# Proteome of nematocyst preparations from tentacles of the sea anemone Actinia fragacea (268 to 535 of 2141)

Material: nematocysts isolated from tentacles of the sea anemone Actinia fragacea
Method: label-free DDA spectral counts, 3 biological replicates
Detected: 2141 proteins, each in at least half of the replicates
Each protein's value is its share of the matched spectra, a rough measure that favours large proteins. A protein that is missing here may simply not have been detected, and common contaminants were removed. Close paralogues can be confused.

gene,protein_name,share (%),seen_in
LOC116294139,Small ribosomal subunit protein RACK1,0.076,3/3
LOC116286544,Fibronectin type III domain-containing protein-like,0.075,3/3
LOC116287676,scavenger receptor cysteine-rich domain superfamily protein-like,0.075,3/3
LOC116294208,FERM domain-containing protein 5-like,0.075,3/3
LOC116305270,Chloride intracellular channel exc-4-like,0.075,3/3
LOC116295784,MAGUK p55 subfamily member 6-like isoform X1,0.075,3/3
LOC116288379,Lipoxygenase homology domain-containing protein 1-like,0.075,3/3
LOC116306839,Copine-3,0.075,3/3
LOC116293963,Uncharacterized protein YMR196W-like isoform X1,0.074,3/3
LOC116297478,methylmalonate-semialdehyde dehydrogenase (CoA acylating),0.074,3/3
LOC116299207,methylmalonyl-CoA mutase,0.074,3/3
LOC116300691,Alanine--tRNA ligase,0.073,3/3
LOC116288607,Uncharacterized protein LOC116288607,0.073,3/3
LOC116306141,Natterin-4-like,0.073,3/3
LOC116294308,Pyruvate dehydrogenase E1 component subunit alpha,0.073,3/3
LOC116308055,PDZ and LIM domain protein 5-like isoform X1,0.073,3/3
LOC116305510,Uncharacterized protein LOC116305510,0.073,3/3
LOC116308297,Calcium-binding mitochondrial carrier protein Aralar1-like,0.073,3/3
LOC116306822,Small ribosomal subunit protein uS9,0.073,3/3
LOC116298807,protein disulfide-isomerase,0.072,3/3
LOC116300145,Prohibitin,0.072,3/3
LOC116308718,Arp2/3 complex 34 kDa subunit,0.072,3/3
LOC116293104,Xaa-Pro dipeptidase,0.072,3/3
LOC116295567,40S ribosomal protein S19-like,0.072,3/3
LOC116302469,Myosin regulatory light polypeptide 9-like,0.071,3/3
LOC116306205,Transcriptional activator protein Pur-beta-like isoform X1,0.071,3/3
LOC116296503,"Glutathione S-transferase DHAR1, mitochondrial-like",0.071,3/3
LOC116300404,alanine transaminase,0.071,3/3
LOC116295397,Uncharacterized protein LOC116295397,0.071,3/3
LOC116291292,Alpha-adducin-like,0.071,3/3
LOC116288077,Death-associated protein kinase 3-like,0.071,3/3
LOC116303122,S-formylglutathione hydrolase,0.071,3/3
LOC116303415,Ras-related C3 botulinum toxin substrate 1,0.071,3/3
LOC116302086,Uncharacterized protein LOC116302086,0.07,3/3
LOC116307218,Calcium-transporting ATPase,0.07,3/3
LOC116295518,"Very long-chain specific acyl-CoA dehydrogenase, mitochondrial",0.069,3/3
LOC116308666,40S ribosomal protein S5,0.069,3/3
LOC116305731,Neurocalcin homolog isoform X1,0.069,3/3
LOC116295310,Ferritin,0.069,3/3
LOC116293576,"Cytochrome c oxidase subunit 5B, mitochondrial-like",0.069,3/3
LOC116290783,threonine--tRNA ligase,0.068,3/3
LOC116295971,Profilin,0.068,3/3
LOC116286949,dCMP deaminase,0.068,3/3
LOC116289578,arginine--tRNA ligase,0.068,3/3
LOC116293889,Dolichyl-diphosphooligosaccharide--protein glycosyltransferase 48 kDa subunit,0.068,3/3
LOC116302598,Myophilin-like isoform X1,0.068,3/3
LOC116290418,Nicotinate phosphoribosyltransferase,0.068,3/3
LOC116298777,Coatomer subunit beta',0.067,3/3
LOC116297632,Acetyltransferase component of pyruvate dehydrogenase complex,0.067,3/3
LOC116286530,"Alpha-aminoadipic semialdehyde synthase, mitochondrial-like",0.067,3/3
LOC116301241,Testin-like,0.067,3/3
LOC116294059,Serine/threonine-protein kinase Sgk1-like isoform X1,0.067,3/3
LOC116296881,Protein FAM49B-like,0.067,3/3
LOC116302853,AP-2 complex subunit alpha,0.067,3/3
LOC116289405,Histone H3-like,0.066,3/3
LOC116303277,"Phosphate carrier protein, mitochondrial-like",0.066,3/3
LOC116297726,Large ribosomal subunit protein uL18,0.066,3/3
LOC116306163,Probable aminopeptidase NPEPL1,0.066,3/3
LOC116305144,Guanine nucleotide-binding protein G(I) subunit alpha,0.066,3/3
LOC116288423,Uncharacterized protein LOC116288423,0.066,3/3
LOC116306524,Myosin-2 essential light chain-like,0.065,3/3
LOC116308551,Amine oxidase,0.065,3/3
LOC116305603,Echinoderm microtubule-associated protein-like 6,0.065,3/3
LOC116305289,Oligomycin sensitivity conferral protein,0.065,3/3
LOC116302103,Ubiquitin-ribosomal protein eS31 fusion protein,0.065,3/3
LOC116298215,60S ribosomal protein L7a,0.065,3/3
LOC116308765,procollagen-proline 3-dioxygenase,0.065,3/3
LOC116287320,"Trifunctional enzyme subunit beta, mitochondrial",0.065,3/3
LOC116302337,thioredoxin-dependent peroxiredoxin,0.065,3/3
LOC116289479,Glucose-6-phosphate 1-dehydrogenase,0.065,3/3
LOC116305655,Calmodulin-like protein 12,0.064,3/3
LOC116297210,Vacuolar proton pump subunit B,0.064,3/3
LOC116301239,Testin-like isoform X1,0.064,3/3
LOC116294984,Serine hydroxymethyltransferase,0.064,3/3
LOC116304569,Basic proline-rich protein-like,0.064,3/3
LOC116303270,Pyruvate dehydrogenase E1 component subunit beta,0.064,3/3
LOC116304834,Peroxiredoxin-6-like,0.064,3/3
LOC116299620,Deleted in malignant brain tumors 1 protein-like,0.063,3/3
LOC116304714,Uncharacterized protein LOC116304714,0.063,3/3
LOC116303605,Large ribosomal subunit protein eL24,0.063,3/3
LOC116293968,Leukocyte elastase inhibitor-like,0.063,3/3
LOC116291913,Uncharacterized protein LOC116291913,0.063,3/3
LOC116306444,Vacuolar protein sorting-associated protein 35,0.063,3/3
LOC116295452,Aspartyl aminopeptidase,0.063,3/3
LOC116301320,Poly [ADP-ribose] polymerase tankyrase-like,0.063,3/3
LOC116298365,Coatomer subunit gamma,0.063,3/3
LOC116295442,Large ribosomal subunit protein uL14,0.063,3/3
LOC116301669,60S ribosomal protein L18a,0.063,3/3
LOC116300781,Large ribosomal subunit protein uL2,0.063,3/3
LOC116294972,Large ribosomal subunit protein eL28,0.062,3/3
LOC116293885,26S proteasome regulatory subunit 7,0.062,3/3
LOC116299017,Calcium-transporting ATPase,0.062,3/3
LOC116295482,Adenylyl cyclase-associated protein 1-like isoform X1,0.062,3/3
LOC116305004,Pre-mRNA-processing-splicing factor 8,0.062,3/3
LOC116305326,Superoxide dismutase,0.062,3/3
LOC116300298,ADP/ATP translocase,0.061,3/3
LOC116308282,Uncharacterized protein LOC116308282 isoform X1,0.061,3/3
LOC116299558,Small ribosomal subunit protein uS15,0.061,3/3
LOC116293821,E3 ubiquitin-protein ligase XIAP-like,0.061,3/3
LOC116294716,Nck-associated protein 1 homolog isoform X2,0.061,3/3
LOC116302199,U5 small nuclear ribonucleoprotein 200 kDa helicase,0.06,3/3
LOC116287257,Coatomer subunit delta,0.06,3/3
LOC116299393,Serine/threonine-protein phosphatase,0.06,3/3
LOC116298363,Programmed cell death 6-interacting protein-like,0.06,3/3
LOC116287876,Serine/threonine-protein phosphatase,0.06,3/3
LOC116293642,Multifunctional protein ADE2-like,0.06,3/3
LOC116293405,Uncharacterized protein LOC116293405,0.06,3/3
LOC116295375,Rho GDP-dissociation inhibitor 3,0.06,3/3
LOC116299980,Anoctamin,0.06,3/3
LOC116288169,Acidic leucine-rich nuclear phosphoprotein 32 family member B-like,0.06,3/3
LOC116298045,"6-phosphogluconate dehydrogenase, decarboxylating",0.06,3/3
LOC116286507,Large ribosomal subunit protein eL30,0.06,3/3
LOC116299878,Tropomodulin-1-like,0.059,3/3
LOC116293580,Tyrosine-protein kinase,0.059,3/3
LOC116306425,Uncharacterized protein LOC116306425 isoform X1,0.059,3/3
LOC116286470,Lysosomal aspartic protease-like,0.059,3/3
LOC116287308,Tropomyosin-2-like,0.059,3/3
LOC116290232,Uncharacterized protein LOC116290232,0.059,3/3
LOC116293368,Uncharacterized protein LOC116293368,0.059,3/3
LOC116297894,Drebrin-like protein B,0.059,3/3
LOC116290839,FK506-binding protein 5-like,0.059,3/3
LOC116302567,"2-oxoglutarate dehydrogenase, mitochondrial",0.058,3/3
LOC116304662,Neutral and basic amino acid transport protein rBAT-like,0.058,3/3
LOC116307767,Isocitrate dehydrogenase,0.058,3/3
LOC116307088,Uncharacterized protein LOC116307088,0.058,3/3
LOC116301802,26S proteasome regulatory subunit 6A-B,0.058,3/3
LOC116297962,Integrin alpha-6-like isoform X1,0.058,3/3
LOC116300507,Alanine--glyoxylate aminotransferase,0.058,3/3
LOC116298102,Ribosomal protein,0.057,3/3
LOC116299811,non-specific serine/threonine protein kinase,0.057,3/3
LOC116298210,E3 ubiquitin-protein ligase RNF213-like,0.057,3/3
LOC116300701,Small ribosomal subunit protein uS13,0.057,3/3
LOC116290380,T-complex protein 1 subunit zeta-like,0.057,3/3
LOC116297087,Electron transfer flavoprotein subunit alpha,0.057,3/3
LOC116293898,"Asparagine--tRNA ligase, cytoplasmic",0.057,3/3
LOC116292545,Guanine nucleotide-binding protein G(s) subunit alpha,0.057,3/3
LOC116290617,"Gelsolin, cytoplasmic-like",0.057,3/3
LOC116300603,Uncharacterized protein LOC116300603,0.056,3/3
LOC116304818,Serine-arginine protein 55-like isoform X1,0.056,3/3
LOC116289901,Protein transport protein Sec31A,0.056,3/3
LOC116306711,Endoplasmic reticulum resident protein 44-like,0.056,3/3
LOC116288178,Ras-related protein Rab-11A,0.056,3/3
LOC116294019,Uncharacterized protein LOC116294019,0.055,3/3
LOC116302708,5'-nucleotidase,0.055,3/3
LOC116292797,calcium/calmodulin-dependent protein kinase,0.055,3/3
LOC116304251,acetyl-CoA C-acetyltransferase,0.055,3/3
LOC116303938,Caspase-3-like isoform X1,0.055,3/3
LOC116292101,Uncharacterized protein LOC116292101,0.055,3/3
LOC116288916,Peroxidasin homolog,0.055,3/3
LOC116292757,Uncharacterized protein LOC116292757,0.055,3/3
LOC116297813,F-actin-uncapping protein LRRC16A-like isoform X1,0.054,3/3
LOC116287287,EIF-2-alpha kinase activator GCN1-like,0.054,3/3
LOC116297251,Large ribosomal subunit protein uL30,0.054,3/3
LOC116290545,Uncharacterized protein LOC116290545,0.054,3/3
LOC116298541,Adenosine kinase,0.054,3/3
LOC116298382,Small ribosomal subunit protein uS17,0.054,3/3
LOC116295917,Bleomycin hydrolase,0.053,3/3
LOC116288099,Rap1 GTPase-GDP dissociation stimulator 1-like isoform X1,0.053,3/3
LOC116291873,Myosin-2 essential light chain-like,0.053,3/3
LOC116288652,Heat shock cognate 70 kDa protein-like,0.053,3/3
LOC116297235,"Cytochrome b-c1 complex subunit 2, mitochondrial-like",0.053,3/3
LOC116300149,Phenylalanine--tRNA ligase beta subunit,0.053,3/3
LOC116303859,Cdc42 homolog,0.053,3/3
LOC116301138,60S ribosomal protein L27,0.052,3/3
LOC116295565,26S proteasome non-ATPase regulatory subunit 1,0.052,3/3
LOC116294643,Protein diaphanous homolog 2-like isoform X1,0.052,3/3
LOC116288977,Myosin regulatory light polypeptide 9-like,0.052,3/3
LOC116305239,Endothelin-converting enzyme homolog isoform X1,0.052,3/3
LOC116301898,Adenylate kinase,0.052,3/3
LOC116298141,carbonyl reductase (NADPH),0.052,3/3
LOC116294383,UTP--glucose-1-phosphate uridylyltransferase,0.052,3/3
LOC116291549,MAM and LDL-receptor class A domain-containing protein 2-like,0.052,3/3
LOC116293185,Protein scribble homolog,0.052,3/3
LOC116295241,Uncharacterized protein LOC116295241,0.052,3/3
LOC116301526,Methanethiol oxidase,0.052,3/3
LOC116288230,S-(hydroxymethyl)glutathione dehydrogenase,0.051,2/3
LOC116290964,Dehydrogenase/reductase SDR family member 6,0.051,3/3
LOC116294577,Actin-related protein 2/3 complex subunit 4,0.051,3/3
LOC116288113,Proliferation-associated protein 2G4-like,0.051,3/3
LOC116288783,Microtubule-associated protein RP/EB family member 1-like,0.051,3/3
LOC116306845,Probable glutamine--tRNA ligase,0.051,3/3
LOC116300817,Dolichyl-diphosphooligosaccharide--protein glycosyltransferase subunit STT3A,0.051,3/3
LOC116286919,RuvB-like helicase,0.051,3/3
LOC116301964,Alpha-centractin,0.051,3/3
LOC116304410,Triosephosphate isomerase,0.051,3/3
LOC116301870,DnaJ homolog subfamily A member 2-like,0.05,3/3
LOC116297513,Thimet oligopeptidase-like,0.05,3/3
LOC116300731,Fibrinogen C domain-containing protein 1-like,0.05,3/3
LOC116293579,Tyrosine-protein kinase,0.05,3/3
LOC116303049,Actin-like,0.05,3/3
LOC116305965,"Aconitate hydratase, mitochondrial",0.05,3/3
LOC116293369,Uncharacterized protein LOC116293369,0.05,3/3
LOC116289897,cGMP-dependent protein kinase,0.05,3/3
LOC116302716,RNA helicase,0.049,3/3
LOC116287107,Eukaryotic translation initiation factor 3 subunit A,0.049,3/3
LOC116289964,Disks large homolog 1-like isoform X1,0.049,3/3
LOC116290940,Uncharacterized protein LOC116290940 isoform X2,0.049,3/3
LOC116305892,von Willebrand factor A domain-containing protein 7-like,0.049,3/3
LOC116299225,Proteasome subunit beta,0.049,3/3
LOC116294174,Core histone macro-H2A.1-like,0.049,3/3
LOC116303457,Ornithine aminotransferase,0.049,3/3
LOC116304669,Bifunctional purine biosynthesis protein ATIC,0.049,3/3
LOC116306051,Uncharacterized protein LOC116306051,0.049,3/3
LOC116290593,Uncharacterized protein LOC116290593,0.049,3/3
LOC116295300,Myosin-9-like,0.049,3/3
LOC116295945,Elongation factor 1-gamma,0.049,3/3
LOC116300544,Proteasome subunit alpha type,0.049,3/3
LOC116294897,Proteasome subunit alpha type,0.049,3/3
LOC116305801,glutamate carboxypeptidase II,0.049,3/3
LOC116301314,Poly [ADP-ribose] polymerase,0.048,3/3
LOC116308077,Uncharacterized protein LOC116308077,0.048,3/3
LOC116291117,Uncharacterized protein LOC116291117,0.048,3/3
LOC116303936,S-adenosylmethionine synthase,0.048,3/3
LOC116301324,Deleted in malignant brain tumors 1 protein-like,0.048,3/3
LOC116296725,Integrin beta,0.048,3/3
LOC116290246,Transgelin-3-like,0.048,3/3
LOC116306406,Proteasome subunit beta,0.048,3/3
LOC116292888,Heterogeneous nuclear ribonucleoprotein A1-like,0.048,3/3
LOC116299278,aldehyde dehydrogenase (NAD(+)),0.048,3/3
LOC116301044,Ribosome-binding protein 1-like,0.048,3/3
LOC116287301,Uncharacterized protein LOC116287301,0.048,3/3
LOC116307973,"phosphoglucomutase (alpha-D-glucose-1,6-bisphosphate-dependent)",0.048,3/3
LOC116306391,Ribosomal protein L15,0.048,3/3
LOC116294867,Protein transport protein SEC23,0.048,3/3
LOC116307355,Tropomyosin-1-like,0.048,3/3
LOC116297910,Uncharacterized protein LOC116297910,0.047,2/3
LOC116306047,Vesicle-fusing ATPase,0.047,3/3
LOC116296181,dynamin GTPase,0.047,3/3
LOC116306451,Uncharacterized protein LOC116306451,0.047,3/3
LOC116295370,Aminopeptidase,0.047,3/3
LOC116289672,Mitogen-activated protein kinase,0.047,3/3
LOC116289815,Glucose-6-phosphate isomerase,0.047,3/3
LOC116286992,Peptidyl-prolyl cis-trans isomerase,0.047,3/3
LOC116308597,Large ribosomal subunit protein uL11,0.047,3/3
LOC116292589,Calnexin-like,0.047,3/3
LOC116296722,Uncharacterized protein LOC116296722,0.047,3/3
LOC116293887,AP-2 complex subunit mu-like,0.047,3/3
LOC116289948,Eukaryotic translation initiation factor 4 gamma 2,0.047,3/3
LOC116287700,Acetyl-coenzyme A synthetase,0.046,3/3
LOC116298809,Band 4.1-like protein 1 isoform X1,0.046,3/3
LOC116295635,40S ribosomal protein S26,0.046,3/3
LOC116298052,Dynamin-related protein DNM1-like,0.046,3/3
LOC116294146,Trichohyalin-like,0.046,3/3
LOC116301825,Asparagine synthetase [glutamine-hydrolyzing],0.046,3/3
LOC116294928,protein-tyrosine-phosphatase,0.046,3/3
LOC116291949,Coactosin-like protein,0.046,3/3
LOC116287957,Epididymal sperm-binding protein 1-like,0.046,3/3
LOC116287806,Dihydrolipoyl dehydrogenase,0.046,3/3
LOC116308725,Hemicentin-1-like,0.046,3/3
LOC116296372,40S ribosomal protein S7,0.046,3/3
LOC116289357,Lissencephaly-1 homolog,0.046,3/3
LOC116302201,Fumarylacetoacetate hydrolase domain-containing protein 2-like,0.046,3/3
P30834,Cytolysin tenebrosin-B,0.045,3/3
LOC116286766,Unconventional myosin-XVIIIa-like,0.045,3/3
LOC116289909,ATP synthase subunit b,0.045,3/3
LOC116305411,Translocon-associated protein subunit alpha,0.045,3/3
LOC116308254,Nicotinamide phosphoribosyltransferase,0.045,3/3
LOC116286447,"Cytochrome c oxidase subunit 5A, mitochondrial",0.045,3/3
LOC116297776,ATP synthase subunit gamma,0.045,3/3
LOC116300238,Transaldolase,0.045,3/3
LOC116287893,Brefeldin A-inhibited guanine nucleotide-exchange protein 1-like,0.045,3/3
LOC116290923,thioredoxin-dependent peroxiredoxin,0.045,3/3
COX2,Cytochrome c oxidase subunit 2,0.045,3/3
LOC116286800,ubiquitinyl hydrolase 1,0.045,3/3
LOC116306884,Histone H2A,0.045,3/3
LOC116290080,Far upstream element-binding protein 3-like isoform X1,0.045,3/3
LOC116297468,"Stomatin-like protein 2, mitochondrial",0.045,3/3
LOC116289305,AP-1 complex subunit gamma,0.045,3/3